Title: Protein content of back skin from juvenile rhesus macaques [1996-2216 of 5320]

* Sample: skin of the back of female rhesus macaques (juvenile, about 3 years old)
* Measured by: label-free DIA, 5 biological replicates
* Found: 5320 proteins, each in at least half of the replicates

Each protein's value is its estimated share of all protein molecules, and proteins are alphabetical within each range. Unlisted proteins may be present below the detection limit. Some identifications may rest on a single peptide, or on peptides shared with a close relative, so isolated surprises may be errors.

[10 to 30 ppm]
gene_or_accession	protein
A0A1D5Q0H3	
A0A1D5Q0S1	
A0A1D5Q193	
A0A1D5Q1T0	
A0A1D5Q1W4	
A0A1D5Q4Y0	
A0A1D5Q5D5	
A0A1D5Q7E8	
A0A1D5Q7J2	
A0A1D5Q8F9	Zinc finger Ran-binding domain-containing protein 2
A0A1D5QB24	
A0A1D5QB71	
A0A1D5QBE0	
A0A1D5QEG9	
A0A1D5QG31	
A0A1D5QNT8	
A0A1D5QNY9	
A0A1D5QQR2	
A0A1D5QQS8	
A0A1D5QUZ8	
A0A1D5R2Y0	
A0A1D5R3Z1	
A0A1D5R8W0	
A0A1D5RAN0	
A0A1D5RBF7	
A0A1D5RFU5	
A0A1D5RHL0	
A0A1D5RKV9	
A0A1D5RL12	
AASDHPPT	L-aminoadipate-semialdehyde dehydrogenase-phosphopantetheinyl transferase
ABI1	Abl interactor 1
ABLIM1	Actin-binding LIM protein 1 isoform b
ACOT9	Acyl-CoA thioesterase 9
ACSM3	medium-chain acyl-CoA ligase
AIP	peptidylprolyl isomerase
ALYREF	Aly/REF export factor
AP1B1	AP complex subunit beta
AP4S1	AP complex subunit sigma
APPL1	DCC-interacting protein 13-alpha
ARG1	Arginase
ARL2	ADP-ribosylation factor-like protein 2
ASAH1	Acid ceramidase
ATG3	Ubiquitin-like-conjugating enzyme ATG3
BAG2	BAG family molecular chaperone regulator 2
BPHL	Biphenyl hydrolase like
C4H6orf132	Chromosome 4 C6orf132 homolog
C7	Complement component C7
CA1	Carbonic anhydrase
CAB39L	Calcium binding protein 39 like
CASP6	Caspase-6
CC2D1A	Coiled-coil and C2 domain-containing protein 1A
CDC5L	Cell division cycle 5-like protein
CERS4	Ceramide synthase 4
CHD4	Chromodomain-helicase-DNA-binding protein 4
CHDH	Choline dehydrogenase
CHI3L1	Chitinase-3-like protein 1
CLIC3	Chloride intracellular channel protein
CMAS	N-acylneuraminate cytidylyltransferase
COA6	Cytochrome c oxidase assembly factor 6 homolog
COQ8A	Atypical kinase COQ8A, mitochondrial
CPSF7	Cleavage and polyadenylation specificity factor subunit 7
CRELD1	protein disulfide-isomerase
DAB2	DAB adaptor protein 2
DCAF8	Peroxisomal biogenesis factor 19
DHRS7	Dehydrogenase/reductase 7
DNAJA3	DnaJ homolog subfamily A member 3, mitochondrial
DNAJC19	Mitochondrial import inner membrane translocase subunit TIM14
DST	Dystonin
DTD1	D-aminoacyl-tRNA deacylase
DTYMK	Thymidylate kinase
DYNC1LI2	Dynein light intermediate chain
ECPAS	Proteasome adapter and scaffold protein ECM29
EEA1	Early endosome antigen 1
EGK_01830	Complement factor H
EGK_02313	Double-stranded RNA-binding protein Staufen homolog 1
EGK_04169	Glycolipid transfer protein
EGK_05469	Mannosyl-oligosaccharide glucosidase
EGK_06926	Apolipoprotein A-IV
EGK_07364	Stomatin
EGK_09000	Envoplakin
EGK_09063	Lysosomal alpha-glucosidase
EGK_09066	N-sulfoglucosamine sulfohydrolase
EGK_09552	Myomesin-1
EGK_09570	Rho-associated protein kinase 1
EGK_10480	Dermokine
EGK_10696	IRG-type G domain-containing protein
EGK_10949	Peptidase S1 domain-containing protein
EGK_13308	Keratin-associated protein 21-1-like
EGK_15423	Histone deacetylase
EGK_16567	Microtubule-associated protein 1B
EGK_18062	Protein-glutamine gamma-glutamyltransferase K
EGK_18954	Transcription elongation factor
EGK_19416	Aldo-keto reductase family 1 member C1
EIF2B3	Translation initiation factor eIF2B subunit gamma
EIF3H	Eukaryotic translation initiation factor 3 subunit H
EIF5B	Eukaryotic translation initiation factor 5B
EMC6	ER membrane protein complex subunit 6
ENAH	Protein enabled homolog
EPB41L3	Erythrocyte membrane protein band 4.1 like 3
EPM2AIP1	EPM2A interacting protein 1
ERN1	Serine/threonine-protein kinase/endoribonuclease IRE1
F12	Coagulation factor XII
F6R3N5	
F6RCZ5	
F6T624	
F6TZC2	
F6VD19	
F6W1Y8	
F6Z4W6	
F7C7H6	
F7DWN8	Isochorismatase domain containing 2
F7EI81	
F7GVF3	
F7H5T4	
F7HS59	Uncharacterized protein
FA2H	Fatty acid 2-hydroxylase
FBLIM1	Filamin-binding LIM protein 1
FIP1L1	receptor protein-tyrosine kinase
FKBP10	peptidylprolyl isomerase
G7NAK5	
GABARAPL2	Gamma-aminobutyric acid receptor-associated protein-like 2
GFRA1	GDNF family receptor alpha-1
GFUS	GDP-L-fucose synthase
GK5	Glycerol kinase 5
GPHN	Gephyrin
GRHPR	Glyoxylate reductase/hydroxypyruvate reductase
GSTA3	Glutathione S-transferase
GSTM4	Glutathione S-transferase
GYS1	Glycogen [starch] synthase
H9FWY4	
HEBP1	Heme-binding protein 1
HINT2	Histidine triad nucleotide binding protein 2
HOOK3	Protein Hook homolog 3
IK	IK cytokine
IPO7	Importin 7
KRT26	Keratin 26
KRT84	Keratin 84
LANCL2	LanC-like protein 2
LETM1	Mitochondrial proton/calcium exchanger protein
LGALS3BP	Galectin-3-binding protein
LIMS1	LIM and senescent cell antigen-like-containing domain protein
LIN7C	Protein lin-7 homolog
LMO7	LIM domain 7
LOC695047	Regulator of solute carriers 1
LOC706634	glutathione transferase
LOC714943	Protein S100
LPP	LIM domain containing preferred translocation partner in lipoma
LYPLA2	palmitoyl-protein hydrolase
MAP2	Microtubule-associated protein
MAP3K20	Mitogen-activated protein kinase kinase kinase 20
MFGE8	Lactadherin isoform a
MRC1	Macrophage mannose receptor 1
MRE11	Double-strand break repair protein
MRPL17	Large ribosomal subunit protein bL17m
MRPS23	Small ribosomal subunit protein mS23
MTPN	Myotrophin
MYG1	MYG1 exonuclease
MYL6B	Myosin light chain 6B
NCKAP1	Nck-associated protein 1
NDUFB7	NADH dehydrogenase [ubiquinone] 1 beta subcomplex subunit 7
NUBP2	Cytosolic Fe-S cluster assembly factor NUBP2
NUP43	Nucleoporin 43
OSBPL2	Oxysterol-binding protein
OVGP1	Methylosome protein WDR77
PALM	Paralemmin-1
PBXIP1	Pre-B-cell leukemia transcription factor-interacting protein 1
PDXDC1	Pyridoxal-dependent decarboxylase domain-containing protein 1
PNPO	Pyridoxine-5'-phosphate oxidase
PPM1G	protein-serine/threonine phosphatase
PPP1R13L	Protein phosphatase 1 regulatory subunit 13 like
PPP2R2D	Serine/threonine-protein phosphatase 2A 55 kDa regulatory subunit B
PRAF2	PRA1 family protein
PRKAR2B	Protein kinase cAMP-dependent type II regulatory subunit beta
PRPF8	Pre-mRNA-processing-splicing factor 8
PRTFDC1	Hypoxanthine phosphoribosyltransferase
PSMB5	Proteasome subunit beta
PTGIS	Prostacyclin synthase
RAB35	Ras-related protein Rab-35
RAB9A	small monomeric GTPase
RBM8A	RNA-binding protein 8A
RBP1	Retinol binding protein 1
RETSAT	All-trans-retinol 13,14-reductase
RILPL1	RILP-like protein 1
RNASE4	Ribonuclease 4
RPA3	Replication protein A 14 kDa subunit
RPN2	Dolichyl-diphosphooligosaccharide--protein glycosyltransferase subunit 2
RPRD1B	Regulation of nuclear pre-mRNA domain-containing protein
SACM1L	Phosphatidylinositol-3-phosphatase SAC1
SCARB2	Scavenger receptor class B member 2
SCO1	Protein SCO1 homolog, mitochondrial
SEC61B	Protein transport protein Sec61 subunit beta
SH3BP1	SH3 domain binding protein 1
SLC25A13	Electrogenic aspartate/glutamate antiporter SLC25A13, mitochondrial
SMARCC2	SWI/SNF related, matrix associated, actin dependent regulator of chromatin subfamily c member 2
SNRNP40	U5 small nuclear ribonucleoprotein 40 kDa protein
SNTB1	Beta-1-syntrophin
SNX18	Sorting nexin 18
SNX6	Sorting nexin
Srpx2	Sushi repeat-containing protein SRPX2
STAR	U6 snRNA-associated Sm-like protein LSm1
STAT3	Signal transducer and activator of transcription
STK24	Serine/threonine-protein kinase 24
TBC1D15	TBC1 domain family member 15
THEM4	Acyl-coenzyme A thioesterase THEM4
THOC3	THO complex subunit 3
TINAGL1	Tubulointerstitial nephritis antigen-like isoform 1
TJP1	Zona occludens protein 1
TM9SF3	Transmembrane 9 superfamily member
TMEM11	Transmembrane protein 11
TMOD2	Tropomodulin 2
TMT1A	Thiol methyltransferase 1A
TMX4	Thioredoxin related transmembrane protein 4
TNMD	Tenomodulin
TOP2B	DNA topoisomerase 2
TTLL12	Tubulin--tyrosine ligase-like protein 12
UAP1	UDP-N-acetylhexosamine pyrophosphorylase
UBFD1	Ubiquitin domain-containing protein UBFD1
UBXN7	UBX domain-containing protein 7
VPS29	Vacuolar protein sorting-associated protein 29
VPS4A	Beta-2-syntrophin
VWF	von Willebrand factor